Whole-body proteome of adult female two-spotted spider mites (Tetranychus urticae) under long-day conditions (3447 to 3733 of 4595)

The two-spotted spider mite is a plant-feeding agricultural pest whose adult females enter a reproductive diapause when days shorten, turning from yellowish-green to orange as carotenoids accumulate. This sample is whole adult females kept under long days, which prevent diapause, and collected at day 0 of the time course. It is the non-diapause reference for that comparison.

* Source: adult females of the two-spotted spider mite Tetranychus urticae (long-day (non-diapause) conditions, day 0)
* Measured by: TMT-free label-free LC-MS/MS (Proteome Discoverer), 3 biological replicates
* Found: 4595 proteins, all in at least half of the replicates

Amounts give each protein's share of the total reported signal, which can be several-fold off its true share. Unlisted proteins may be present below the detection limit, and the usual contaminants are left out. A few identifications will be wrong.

| rank | id | name | amount (ppm) |
| --- | --- | --- | --- |
| 3447 | tetur19g02370 | length:1451 (n/a) (axotactin) | 7.8 |
| 3448 | tetur03g03300 | length:458 (n/a) (PREDICTED: serine/threonine kinase 38) | 7.8 |
| 3449 | tetur25g00230 | length:489 (n/a) (scavenger receptor class B, member 2) | 7.8 |
| 3450 | tetur07g04430 | length:740 (n/a) (CLIP-associating protein 1) | 7.8 |
| 3451 | tetur25g01150 | length:201 (n/a) (unnamed protein product) | 7.8 |
| 3452 | tetur24g01830 | length:538 (n/a) (unnamed protein product) | 7.8 |
| 3453 | tetur36g01180 | length:310 (n/a) (COP9 signalosome complex subunit 6) | 7.8 |
| 3454 | tetur20g02150 | length:163 (n/a) (intersex) | 7.8 |
| 3455 | tetur148g00010 | length:186 (n/a) (Hypothetical protein) | 7.8 |
| 3456 | tetur30g00750 | length:334 (n/a) (Hypothetical protein) | 7.8 |
| 3457 | tetur12g02400 | length:653 (n/a) (RecName: Full) | 7.8 |
| 3458 | tetur03g08730 | length:211 (MLX) (max-like protein X isoform gamma) | 7.8 |
| 3459 | tetur08g03100 | length:639 (n/a) (unnamed protein product) | 7.8 |
| 3460 | tetur07g01610 | length:532 (n/a) (beta-catenin-like protein 1) | 7.8 |
| 3461 | tetur02g06630 | length:760 (n/a) (DNA repair helicase RAD3) | 7.7 |
| 3462 | tetur12g00910 | length:976 (n/a) (drosha) | 7.7 |
| 3463 | tetur22g01570 | length:1277 (n/a) (conserved hypothetical protein) | 7.7 |
| 3464 | tetur28g01570 | length:386 (n/a) (deoxyhypusine synthase) | 7.7 |
| 3465 | tetur06g06220 | length:246 (n/a) (vacuolar protein-sorting-associated protein 36) | 7.7 |
| 3466 | tetur13g02830 | length:461 (n/a) (unnamed protein product) | 7.7 |
| 3467 | tetur18g01580 | length:313 (n/a) (leucine rich repeat) | 7.7 |
| 3468 | tetur23g00470 | length:94 (n/a) (Hypothetical protein) | 7.7 |
| 3469 | tetur04g01740 | length:353 (n/a) (N-acetylglucosamine kinase) | 7.6 |
| 3470 | tetur33g00760 | length:125 (n/a) (unnamed protein product) | 7.6 |
| 3471 | tetur09g02690 | length:314 (n/a) (unnamed protein product) | 7.6 |
| 3472 | tetur07g07160 | length:236 (n/a) (Hypothetical protein) | 7.6 |
| 3473 | tetur02g01980 | length:489 (n/a) (poly) | 7.6 |
| 3474 | tetur04g08710 | length:585 (n/a) (Hypothetical protein) | 7.6 |
| 3475 | tetur09g01780 | length:1132 (n/a) (unnamed protein product) | 7.6 |
| 3476 | tetur29g00260 | length:411 (n/a) (Hypothetical protein) | 7.6 |
| 3477 | tetur27g02550 | length:296 (SP46) (Serine protease) (n/a) (hypothetical protein) | 7.5 |
| 3478 | tetur20g01700 | length:460 (gamma tubulin) (tubulin gamma-1 chain) | 7.5 |
| 3479 | tetur08g04150 | length:778 (n/a) (PREDICTED: similar to DnaJ) | 7.5 |
| 3480 | tetur02g10960 | length:1941 (n/a) (PREDICTED: SH3 and multiple ankyrin repeat domains protein 3-like) | 7.5 |
| 3481 | tetur20g01670 | length:714 (n/a) (unnamed protein product) | 7.5 |
| 3482 | tetur04g02200 | length:331 (n/a) (maspardin) | 7.5 |
| 3483 | tetur28g01080 | length:287 (n/a) (short-chain dehydrogenase/reductase SDR) | 7.5 |
| 3484 | tetur24g01330 | length:266 (n/a) (Cysteine and glycine-rich protein 1) | 7.5 |
| 3485 | tetur02g13040 | length:1061 (n/a) (antigen B membrane protein) | 7.5 |
| 3486 | tetur06g05760 | length:1146 (n/a) (histone deacetylase 4) | 7.5 |
| 3487 | tetur10g03950 | length:241 (n/a) (Hypothetical protein) | 7.4 |
| 3488 | tetur30g02270 | length:320 (n/a) (beat protein, putative) | 7.4 |
| 3489 | tetur09g01350 | length:979 (n/a) (hypothetical protein TcasGA2_TC003484) | 7.4 |
| 3490 | tetur19g00780 | length:241 (n/a) (inositol oxygenase) | 7.4 |
| 3491 | tetur38g00320 | length:100 (n/a) (hypothetical protein) | 7.4 |
| 3492 | tetur28g01870 | length:439 (n/a) (pleiotropic regulator 1) | 7.4 |
| 3493 | tetur12g02390 | length:972 (SMARCC2) (SWI/SNF related, matrix associated, actin dependent regulator of chromatin, subfamily c, member 2) | 7.4 |
| 3494 | tetur16g00070 | length:318 (GUSB 2) (beta-glucuronidase precursor) | 7.3 |
| 3495 | tetur01g11330 | length:543 (n/a) (conserved hypothetical protein) | 7.3 |
| 3496 | tetur04g06230 | length:499 (n/a) (Y+L amino acid transporter 2) | 7.3 |
| 3497 | tetur07g07250 | length:800 (n/a) (G protein-coupled receptor kinase interacting ArfGAP 2) | 7.3 |
| 3498 | tetur11g02000 | length:446 (n/a) (unnamed protein product) | 7.3 |
| 3499 | tetur02g06190 | length:366 (n/a) (makorin 1) | 7.3 |
| 3500 | tetur06g02020 | length:239 (n/a) (Hypothetical protein) | 7.3 |
| 3501 | tetur31g00690 | length:358 (n/a) (Hypothetical protein) | 7.3 |
| 3502 | tetur01g01830 | length:121 (n/a) (myomesin) | 7.3 |
| 3503 | tetur423g00010 | length:204 (n/a) (DnaJ) | 7.3 |
| 3504 | tetur10g03220 | length:362 (n/a) (tryptophanyl-tRNA synthetase) | 7.3 |
| 3505 | tetur18g03220 | length:165 (n/a) (Mitochondrial import inner membrane translocase subunit Tim17-A) | 7.3 |
| 3506 | tetur16g00630 | length:573 (n/a) (unnamed protein product) | 7.3 |
| 3507 | tetur05g03340 | length:704 (n/a) (CTD) | 7.3 |
| 3508 | tetur04g01230 | length:430 (n/a) (hypothetical protein IscW_ISCW013795) | 7.3 |
| 3509 | tetur08g07950 | length:552 (CYP392A14) (Cytochrome P450 - CYP392A14) | 7.2 |
| 3510 | tetur03g09710 | length:172 (n/a) (DNA-directed RNA polymerase II subunit RPB7) | 7.2 |
| 3511 | tetur06g05640 | length:95 (n/a) (Hypothetical protein) | 7.2 |
| 3512 | tetur05g07930 | length:545 (cul-5) (cullin-5) (n/a) (cullin-5) | 7.2 |
| 3513 | tetur25g01660 | length:74 (UBL5) (Ubiquitin-like protein 5) | 7.2 |
| 3514 | tetur22g00450 | length:149 (n/a) (Glycosyltransferase) | 7.2 |
| 3515 | tetur37g00400 | length:527 (n/a) (hypothetical protein T28B4.1) | 7.2 |
| 3516 | tetur09g02760 | length:450 (n/a) (ERO1-like protein alpha precursor) | 7.1 |
| 3517 | tetur04g03570 | length:341 (n/a) (Pyridoxal-5'-phosphate-dependent protein beta subunit) | 7.1 |
| 3518 | tetur06g04600 | length:349 (n/a) (Hypothetical protein) | 7.1 |
| 3519 | tetur13g01970 | length:576 (n/a) (unnamed protein product) | 7.1 |
| 3520 | tetur01g11870 | length:442 (MGTL) (MGT-like GlucosylTransferase, macrolide glycosyltransferase (MGT) homologue) (n/a) (Hypothetical protein) | 7.1 |
| 3521 | tetur04g08250 | length:824 (n/a) (cleavage and polyadenylation specificity factor subunit 2) | 7.1 |
| 3522 | tetur21g03326 | length:225 (MobKL3) (MOB1, Mps One Binder kinase activator-like 3) (n/a) (n/a) | 7.1 |
| 3523 | tetur02g09610 | length:614 (n/a) (wings apart-like homolog) | 7.1 |
| 3524 | tetur22g00430 | length:150 (n/a) (Glycosyltransferase, MGT) | 7 |
| 3525 | tetur19g02600 | length:1124 (INT2) (integrator complex subunit 2) (n/a) (integrator complex subunit 2) | 7 |
| 3526 | tetur04g08820 | length:396 (TuCas-4) (Caspase) | 7 |
| 3527 | tetur18g03080 | length:348 (n/a) (GCN5-related N-acetyltransferase) | 7 |
| 3528 | tetur08g03050 | length:241 (SPUF6a) (Secreted Protein of Unknown Function, putative) (n/a) (hypothetical protein DDB_G0276817) | 7 |
| 3529 | tetur04g06750 | length:719 (n/a) (conserved hypothetical protein) | 7 |
| 3530 | tetur07g03960 | length:201 (n/a) (apolipoprotein D) | 7 |
| 3531 | tetur04g05060 | length:319 (n/a) (epidermal retinol dehydrogenase 2) | 7 |
| 3532 | tetur04g06090 | length:212 (n/a) (COMM domain-containing protein, putative) | 7 |
| 3533 | tetur28g00710 | length:244 (n/a) (secreted salivary gland peptide, putative) | 7 |
| 3534 | tetur01g13100 | length:366 (n/a) (Hypothetical protein) | 7 |
| 3535 | tetur43g00450 | length:212 (n/a) (Hypothetical protein) | 7 |
| 3536 | tetur08g00380 | length:340 (n/a) (Ves G 1 allergen precursor, putative) | 7 |
| 3537 | tetur26g01690 | length:379 (numb) (numb homolog) (n/a) (numb homolog) | 7 |
| 3538 | tetur08g00920 | length:1324 (RAD50) (DNA repair protein RAD50) | 7 |
| 3539 | tetur06g04470 | length:325 (n/a) (aryl hydrocarbon receptor interacting protein) | 6.9 |
| 3540 | tetur06g05650 | length:399 (n/a) (nucleoside diphosphate-linked moiety X motif 19, mitochondrial precursor) | 6.9 |
| 3541 | tetur14g01910 | length:200 (n/a) (28S ribosomal protein S11, mitochondrial precursor) | 6.9 |
| 3542 | tetur06g05090 | length:262 (n/a) (short chain dehydrogenase) | 6.9 |
| 3543 | tetur05g01510 | length:650 (n/a) (PREDICTED: similar to Component of oligomeric golgi complex 6) | 6.9 |
| 3544 | tetur10g01380 | length:464 (n/a) (unnamed protein product) | 6.9 |
| 3545 | tetur10g03370 | length:93 (n/a) (Hypothetical protein) | 6.9 |
| 3546 | tetur07g06590 | length:398 (n/a) (unnamed protein product) | 6.9 |
| 3547 | tetur02g07350 | length:274 (n/a) (unnamed protein product) | 6.9 |
| 3548 | tetur15g00060 | length:204 (n/a) (Hypothetical protein) | 6.9 |
| 3549 | tetur11g00470 | length:487 (n/a) (sedoheptulokinase) | 6.9 |
| 3550 | tetur13g01230 | length:767 (n/a) (PREDICTED: similar to neutral endopeptidase 24.11) | 6.9 |
| 3551 | tetur04g06460 | length:268 (n/a) (Nematode AStacin protease family member) | 6.9 |
| 3552 | tetur12g00660 | length:531 (wdb) (widerborst) (n/a) (PREDICTED: hypothetical protein) | 6.8 |
| 3553 | tetur21g00530 | length:131 (n/a) (unnamed protein product) | 6.8 |
| 3554 | tetur01g03160 | length:378 (n/a) (heat shock protein 70) | 6.8 |
| 3555 | tetur01g02560 | length:800 (n/a) (unnamed protein product) | 6.8 |
| 3556 | tetur09g04010 | length:457 (n/a) (DNA polymerase delta subunit 2) | 6.8 |
| 3557 | tetur10g03960 | length:459 (n/a) (prolyl-tRNA synthetase) | 6.8 |
| 3558 | tetur28g02040 | length:1019 (n/a) (unnamed protein product) | 6.8 |
| 3559 | tetur02g03490 | length:169 (PLAT5) (PLAT single domain protein) (n/a) (PLAT/LH2 single domain protein, related) (n/a) (Hypothetical protein) | 6.8 |
| 3560 | tetur21g00370 | length:288 (n/a) (3-demethylubiquinone-9 3-methyltransferase) | 6.8 |
| 3561 | tetur15g01810 | length:271 (n/a) (partitioning defective 6 homolog beta) | 6.8 |
| 3562 | tetur38g00490 | length:1994 (n/a) (PREDICTED: similar to plexin A CG11081-PA) | 6.7 |
| 3563 | tetur28g02130 | length:180 (n/a) (Hypothetical protein) | 6.7 |
| 3564 | tetur18g01890 | length:316 (n/a) (peptidyl-prolyl cis-trans isomerase E) | 6.7 |
| 3565 | tetur05g05080 | length:670 (n/a) (solute carrier organic anion transporter, putative) | 6.7 |
| 3566 | tetur09g01600 | length:422 (n/a) (unnamed protein product) | 6.7 |
| 3567 | tetur21g01010 | length:371 (n/a) (brain protein 16) | 6.7 |
| 3568 | tetur05g04690 | length:441 (n/a) (Glycosyltransferase, MGT) | 6.7 |
| 3569 | tetur10g04250 | length:536 (n/a) (N-acyl-phosphatidylethanolamine-hydrolyzing phospholipase D) | 6.7 |
| 3570 | tetur12g01390 | length:715 (n/a) (exocyst complex component 5) | 6.7 |
| 3571 | tetur05g01320 | length:709 (n/a) (peroxisomal acyl-coenzyme A oxidase 3) | 6.7 |
| 3572 | tetur21g01260 | length:175 (n/a) (conserved hypothetical protein) | 6.7 |
| 3573 | tetur13g02710 | length:798 (n/a) (unnamed protein product) | 6.7 |
| 3574 | tetur02g09590 | length:159 (n/a) (AP-1 complex subunit sigma-2) | 6.7 |
| 3575 | tetur25g00350 | length:677 (n/a) (TBC1 domain family member 23) | 6.7 |
| 3576 | tetur12g02890 | length:219 (n/a) (conserved hypothetical protein) | 6.7 |
| 3577 | tetur01g07630 | length:116 (n/a) (unnamed protein product) | 6.7 |
| 3578 | tetur05g08470 | length:209 (n/a) (conserved hypothetical protein) | 6.6 |
| 3579 | tetur15g03150 | length:295 (n/a) (E3 ubiquitin-protein ligase RING1) | 6.6 |
| 3580 | tetur25g01670 | length:94 (n/a) (hypothetical protein) | 6.6 |
| 3581 | tetur22g02110 | length:164 (PLAT17) (PLAT single domain protein, related) (n/a) (PLAT/LH2 single domain protein, related) (n/a) (Hypothetical protein) | 6.6 |
| 3582 | tetur10g04240 | length:403 (n/a) (hypothetical protein) | 6.6 |
| 3583 | tetur21g00980 | length:268 (n/a) (roundabout, axon guidance receptor, homolog 1) | 6.6 |
| 3584 | tetur22g00420 | length:182 (n/a) (RhlB) | 6.6 |
| 3585 | tetur06g02780 | length:303 (n/a) (Hypothetical protein) | 6.6 |
| 3586 | tetur03g08620 | length:64 (n/a) (PREDICTED: ribosomal protein L35a-like) | 6.6 |
| 3587 | tetur02g01030 | length:104 (n/a) (ubiquitin) | 6.6 |
| 3588 | tetur05g03990 | length:574 (ebi) (ebi, transducin (beta)-like 1) (n/a) (unnamed protein product) | 6.5 |
| 3589 | tetur11g06120 | length:847 (n/a) (unnamed protein product) | 6.5 |
| 3590 | tetur01g14350 | length:224 (n/a) (Transcription initiation factor TFIID subunit 10) | 6.5 |
| 3591 | tetur01g14270 | length:394 (n/a) (unnamed protein product) | 6.5 |
| 3592 | tetur09g04730 | length:195 (ApoD20) (Apolipoprotein D precursor) (n/a) (PREDICTED: apolipoprotein D-like) | 6.5 |
| 3593 | tetur11g03210 | length:107 (n/a) (signal peptidase complex subunit 1) | 6.5 |
| 3594 | tetur06g06280 | length:543 (n/a) (conserved hypothetical protein) | 6.5 |
| 3595 | tetur08g07650 | length:620 (n/a) (replication factor C large subunit) | 6.5 |
| 3596 | tetur25g00410 | length:722 (n/a) (Hypothetical protein) | 6.4 |
| 3597 | tetur06g04490 | length:134 (n/a) (GSK3-beta interaction protein) | 6.4 |
| 3598 | tetur11g00120 | length:247 (n/a) (PREDICTED: hypothetical protein) | 6.4 |
| 3599 | tetur06g01670 | length:727 (n/a) (glucosylceramidase, putative) | 6.4 |
| 3600 | tetur27g00260 | length:205 (n/a) (alpha-tocopherol transfer protein-like) | 6.4 |
| 3601 | tetur02g06350 | length:289 (n/a) (fatty acid synthase) | 6.4 |
| 3602 | tetur11g03910 | length:512 (n/a) (unnamed protein product) | 6.4 |
| 3603 | tetur04g09110 | length:235 (n/a) (Hypothetical protein) | 6.4 |
| 3604 | tetur27g01670 | length:2185 (n/a) (myosin-VIIa) | 6.4 |
| 3605 | tetur21g01020 | length:369 (n/a) (SWI/SNF-related matrix-associated actin-dependent regulator of chromatin subfamily B member 1) | 6.4 |
| 3606 | tetur516g00020 | length:813 (Vg1) (Vitellogenin 1) (n/a) (hypothetical protein) | 6.4 |
| 3607 | tetur16g01140 | length:456 (n/a) (Hypothetical protein) | 6.4 |
| 3608 | tetur29g00460 | length:2019 (n/a) (PREDICTED: hypothetical protein) | 6.3 |
| 3609 | tetur02g06460 | length:147 (TuCPI-15) (Cystatin) (n/a) (Hypothetical protein) | 6.3 |
| 3610 | tetur04g07150 | length:774 (PNUTS) (Serine/threonine-protein phosphatase 1 regulatory subunit 10) | 6.3 |
| 3611 | tetur04g05290 | length:582 (n/a) (exocyst complex component 8) | 6.3 |
| 3612 | tetur02g11090 | length:664 (Zfp) (PREDICTED: zinc finger protein 318) (n/a) (PREDICTED: zinc finger protein 318) | 6.3 |
| 3613 | tetur25g01980 | length:207 (n/a) (39S ribosomal protein L22, mitochondrial precursor) | 6.3 |
| 3614 | tetur02g02450 | length:170 (n/a) (peptidyl-prolyl cis-trans isomerase-like 1) | 6.3 |
| 3615 | tetur12g03470 | length:457 (HYP112) (Hypothetical protein with a conserved domain) | 6.3 |
| 3616 | tetur15g01800 | length:336 (n/a) (3-ketodihydrosphingosine reductase) | 6.3 |
| 3617 | tetur07g05220 | length:239 (n/a) (serine/threonine-protein kinase 3) | 6.3 |
| 3618 | tetur03g06160 | length:299 (n/a) (acid phosphatase-1) | 6.2 |
| 3619 | tetur03g03640 | length:574 (n/a) (nucleolar complex protein 3 homolog) | 6.2 |
| 3620 | tetur28g02410 | length:339 (n/a) (PREDICTED: suppressor of var1, 3-like 1) | 6.2 |
| 3621 | tetur01g02300 | length:557 (n/a) (cysteinyl-tRNA synthetase) | 6.2 |
| 3622 | tetur09g01680 | length:296 (n/a) (survival of motor neuron-related-splicing factor 30) | 6.2 |
| 3623 | tetur26g02620 | length:709 (pABC-36) (ABC-transporter, putative) | 6.2 |
| 3624 | tetur09g05440 | length:377 (n/a) (lipoic acid synthetase) | 6.2 |
| 3625 | tetur07g06750 | length:401 (n/a) (glutaryl-CoA dehydrogenase) | 6.1 |
| 3626 | tetur10g04060 | length:372 (CDK9) (cell division protein kinase 9) (n/a) (cell division protein kinase 9) | 6.1 |
| 3627 | tetur11g04800 | length:628 (n/a) (unnamed protein product) | 6.1 |
| 3628 | tetur07g01110 | length:182 (n/a) (hypothetical protein) | 6.1 |
| 3629 | tetur23g01970 | length:312 (n/a) (GNAS complex locus) | 6.1 |
| 3630 | tetur13g03530 | length:2576 (n/a) (PREDICTED: HECT domain containing 1) | 6.1 |
| 3631 | tetur31g01610 | length:217 (n/a) (unnamed protein product) | 6.1 |
| 3632 | tetur02g15021 | length:502 (n/a) (hypothetical protein) | 6 |
| 3633 | tetur16g01820 | length:148 (n/a) (PREDICTED: similar to AGAP011635-PA) | 6 |
| 3634 | tetur39g00350 | length:962 (n/a) (Hypothetical protein) | 6 |
| 3635 | tetur13g01000 | length:1796 (n/a) (Rho-GTPase-activating protein) (n/a) (unnamed protein product) | 6 |
| 3636 | tetur10g00110 | length:614 (n/a) (Hypothetical protein) | 6 |
| 3637 | tetur07g07080 | length:563 (n/a) (PREDICTED: protein phosphatase 1, regulatory) | 6 |
| 3638 | tetur09g02330 | length:213 (n/a) (TIM21-like protein, mitochondrial precursor) | 6 |
| 3639 | tetur02g01000 | length:179 (n/a) (XPA-binding protein 1) | 6 |
| 3640 | tetur22g01610 | length:564 (n/a) (DNA primase large subunit) | 6 |
| 3641 | tetur36g00650 | length:1235 (n/a) (PREDICTED: ring finger protein 123) | 6 |
| 3642 | tetur02g02420 | length:175 (n/a) (eukaryotic translation initiation factor 4E type 2) | 6 |
| 3643 | tetur09g01320 | length:361 (n/a) (PREDICTED: discs, large homolog 1) | 6 |
| 3644 | tetur30g02300 | length:257 (n/a) (secreted salivary gland peptide, putative) | 6 |
| 3645 | tetur02g04100 | length:430 (n/a) (PREDICTED: iron/zinc purple acid phosphatase-like protein-like) (n/a) (PREDICTED: iron/zinc purple acid phosphatase-like protein-like) | 6 |
| 3646 | tetur04g01790 | length:422 (n/a) (catsup protein) | 6 |
| 3647 | tetur05g05730 | length:345 (WTSP11) (Wannes-Thomas Secreted Protein 11) (n/a) (Hypothetical protein) | 5.9 |
| 3648 | tetur14g00660 | length:218 (n/a) (fumarylacetoacetase) | 5.9 |
| 3649 | tetur31g01910 | length:192 (n/a) (Josephin-2) | 5.9 |
| 3650 | tetur02g14581 | length:237 (n/a) (hypothetical protein) | 5.9 |
| 3651 | tetur10g04230 | length:373 (n/a) (PREDICTED: Caffeine Induced Death) | 5.9 |
| 3652 | tetur02g06570 | length:772 (n/a) (folylpolyglutamate synthase) | 5.9 |
| 3653 | tetur11g06270 | length:312 (n/a) (conserved hypothetical protein) | 5.9 |
| 3654 | tetur28g01600 | length:1226 (SP40/M) (Serine protease, multidomain) | 5.9 |
| 3655 | tetur05g03520 | length:140 (n/a) (U1 small nuclear ribonucleoprotein C) | 5.9 |
| 3656 | tetur06g05340 | length:705 (zf-C2H2) (transcriptional repressor CTCF) (zf-C2H2) (Zinc finger, C2H2 type) | 5.9 |
| 3657 | tetur04g08600 | length:870 (n/a) (sal-like 1) (n/a) (hypothetical protein An16g06530) | 5.9 |
| 3658 | tetur02g11590 | length:80 (n/a) (Hypothetical protein) | 5.9 |
| 3659 | tetur05g07660 | length:232 (n/a) (probable U3 small nucleolar RNA-associated protein 11) | 5.8 |
| 3660 | tetur22g02120 | length:162 (PLAT2) (PLAT single domain protein) (PLAT2) (PLAT/LH2 single domain protein) (n/a) (PLAT/LH2 single domain protein) (n/a) (Hypothetical protein) | 5.8 |
| 3661 | tetur05g03350 | length:277 (n/a) (Hypothetical protein) | 5.8 |
| 3662 | tetur22g02430 | length:328 (n/a) (CDK-activating kinase assembly factor MAT1) | 5.8 |
| 3663 | tetur02g01300 | length:134 (n/a) (Hypothetical protein) | 5.7 |
| 3664 | tetur08g08000 | length:137 (n/a) (hypothetical protein TcasGA2_TC007815) | 5.7 |
| 3665 | tetur18g00870 | length:605 (groucho (gro)) (groucho homolog | 5.7 |
| 3666 | tetur02g01320 | length:151 (n/a) (Glycosyltransferase, MGT) | 5.7 |
| 3667 | tetur05g05560 | length:385 (n/a) (RNA 3'-terminal phosphate cyclase-like protein) | 5.7 |
| 3668 | tetur13g01020 | length:380 (n/a) (conserved hypothetical protein) | 5.7 |
| 3669 | tetur06g05160 | length:418 (n/a) (ab-hydrolase associated lipase region family protein) | 5.7 |
| 3670 | tetur20g00710 | length:202 (n/a) (Hypothetical protein) | 5.7 |
| 3671 | tetur17g02070 | length:516 (n/a) (sirtuin 1) | 5.7 |
| 3672 | tetur12g03110 | length:279 (n/a) (guanylate kinase) | 5.7 |
| 3673 | tetur02g02100 | length:312 (n/a) (endoplasmic reticulum-Golgi intermediate compartment protein 1) | 5.7 |
| 3674 | tetur01g09380 | length:149 (n/a) (DNA-directed RNA polymerases I, II, and III subunit RPABC3) | 5.6 |
| 3675 | tetur01g13800 | length:292 (n/a) (5'-AMP-activated protein kinase subunit beta-1) | 5.6 |
| 3676 | tetur15g00140 | length:626 (n/a) (zinc finger protein) (n/a) (AGAP005978-PA) | 5.6 |
| 3677 | tetur08g05040 | length:216 (drk) (downstream of receptor kinase | 5.6 |
| 3678 | tetur30g01810 | length:58 (n/a) (PREDICTED: hypothetical protein) | 5.6 |
| 3679 | tetur05g08750 | length:104 (n/a) (Hypothetical protein) | 5.6 |
| 3680 | tetur15g00370 | length:126 (n/a) (conserved hypothetical protein) | 5.6 |
| 3681 | tetur13g00050 | length:121 (n/a) (pyruvate kinase) | 5.6 |
| 3682 | tetur01g14190 | length:648 (n/a) (unnamed protein product) | 5.6 |
| 3683 | tetur11g05980 | length:262 (n/a) (protein unc-50 homolog) | 5.6 |
| 3684 | tetur07g07810 | length:630 (n/a) (amidase) | 5.6 |
| 3685 | tetur04g05880 | length:307 (n/a) (regucalcin) | 5.6 |
| 3686 | tetur02g09440 | length:320 (n/a) (hypothetical protein) | 5.6 |
| 3687 | tetur06g04860 | length:590 (n/a) (unnamed protein product) | 5.6 |
| 3688 | tetur32g01740 | length:619 (n/a) (unnamed protein product) | 5.6 |
| 3689 | tetur01g11650 | length:485 (n/a) (unnamed protein product) | 5.5 |
| 3690 | tetur19g00980 | length:1040 (dia) (Similar to Drosophila protein diaphanous) (n/a) (unnamed protein product) | 5.5 |
| 3691 | tetur48g00020 | length:1151 (n/a) (WASH complex subunit strumpellin) | 5.5 |
| 3692 | tetur03g01400 | length:724 (n/a) (unnamed protein product) | 5.5 |
| 3693 | tetur17g01670 | length:91 (n/a) (immediate early response 3-interacting protein 1) | 5.5 |
| 3694 | tetur07g05910 | length:280 (n/a) (unnamed protein product) | 5.5 |
| 3695 | tetur01g06310 | length:1277 (n/a) (flightless-I, putative) | 5.5 |
| 3696 | tetur14g01430 | length:385 (n/a) (family with sequence similarity 50, member A) | 5.5 |
| 3697 | tetur03g04750 | length:595 (n/a) (Rtf1, Paf1/RNA polymerase II complex component, homolog) | 5.4 |
| 3698 | tetur06g01910 | length:424 (n/a) (serine/threonine-protein kinase RIO1) | 5.4 |
| 3699 | tetur17g02220 | length:135 (n/a) (Hypothetical protein) | 5.4 |
| 3700 | tetur24g00900 | length:563 (n/a) (unnamed protein product) | 5.4 |
| 3701 | tetur06g03710 | length:1242 (n/a) (RecName: Full) | 5.4 |
| 3702 | tetur13g04550 | length:256 (n/a) (intradiol ring-cleavage dioxygenase) (n/a) (hypothetical protein) | 5.4 |
| 3703 | tetur11g01790 | length:319 (n/a) (Hypothetical protein) | 5.3 |
| 3704 | tetur05g00360 | length:292 (n/a) (hypothetical protein) | 5.3 |
| 3705 | tetur01g16519 | length:200 (n/a) (n/a) | 5.3 |
| 3706 | tetur10g03900 | length:523 (CYP307A1) (Cytochrome P450 - CYP307A1) (/90-M CYP307A1) (Cytochrome P450 - /90-M CYP307A1) | 5.3 |
| 3707 | tetur01g16160 | length:458 (n/a) (cAMP-dependent protein kinase catalytic subunit) (n/a) (n/a) | 5.3 |
| 3708 | tetur01g04470 | length:388 (n/a) (peptidyl-glycine alpha-amidating monooxygenase) | 5.3 |
| 3709 | tetur10g02080 | length:474 (n/a) (unnamed protein product) | 5.3 |
| 3710 | tetur03g06670 | length:1004 (n/a) (unnamed protein product) | 5.3 |
| 3711 | tetur06g04610 | length:448 (n/a) (PREDICTED: similar to lactation elevated 1) | 5.3 |
| 3712 | tetur02g08560 | length:231 (n/a) (ribulose-phosphate 3-epimerase) | 5.3 |
| 3713 | tetur18g01370 | length:808 (n/a) (Hypothetical protein) | 5.3 |
| 3714 | tetur14g00220 | length:554 (n/a) (E3 ubiquitin-protein ligase RNF8) | 5.3 |
| 3715 | tetur06g05080 | length:265 (n/a) (short-chain dehydrogenase/reductase SDR) | 5.3 |
| 3716 | tetur07g04350 | length:314 (n/a) (PREDICTED: DnaJ) | 5.3 |
| 3717 | tetur10g01010 | length:98 (n/a) (mitochondrial ribosomal protein S17) | 5.3 |
| 3718 | tetur03g07350 | length:755 (n/a) (mitogen-activated protein kinase kinase kinase 5) | 5.3 |
| 3719 | tetur30g01690 | length:480 (n/a) (UNCoordinated family member) | 5.3 |
| 3720 | tetur18g02780 | length:286 (n/a) (S-formylglutathione hydrolase) | 5.2 |
| 3721 | tetur03g05130 | length:369 (n/a) (PREDICTED: syntaxin binding protein 5) | 5.2 |
| 3722 | tetur23g00810 | length:191 (n/a) (unnamed protein product) | 5.2 |
| 3723 | tetur19g03100 | length:445 (Not2p) (PREDICTED: similar to CCR4-NOT transcription complex subunit 2) (n/a) (PREDICTED: similar to CCR4-NOT transcription complex subunit 2) | 5.2 |
| 3724 | tetur28g00160 | length:265 (n/a) (protein phosphatase 2A A subunit) | 5.2 |
| 3725 | tetur03g01740 | length:514 (n/a) (dimethylaniline monooxygenase) | 5.2 |
| 3726 | tetur01g08760 | length:520 (n/a) (unnamed protein product) | 5.2 |
| 3727 | tetur09g04790 | length:463 (n/a) (alanyl-tRNA synthetase) | 5.2 |
| 3728 | tetur04g01130 | length:400 (n/a) (pyrroline-5-carboxylate reductase) | 5.2 |
| 3729 | tetur02g04480 | length:156 (n/a) (Trafficking protein particle complex subunit 6B) | 5.2 |
| 3730 | tetur08g03480 | length:124 (n/a) (Hypothetical protein) | 5.2 |
| 3731 | tetur30g00430 | length:112 (n/a) (Transcription initiation factor IIA subunit 2) | 5.2 |
| 3732 | tetur02g04490 | length:159 (n/a) (Hypothetical protein) | 5.2 |
| 3733 | tetur01g03880 | length:278 (n/a) (Methyltransferase type 11) | 5.2 |